# TCP11 T-complex 11 in Sus scrofa [F1RZ12]

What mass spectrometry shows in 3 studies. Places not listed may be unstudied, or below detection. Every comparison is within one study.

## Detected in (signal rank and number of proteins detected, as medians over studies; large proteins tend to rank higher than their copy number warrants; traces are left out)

• sperm | no. 360 of 1700 (1 study)
• sperm | no. 480 of 1800 (1 study)
• oocytes | no. 820 of 1700 (1 study)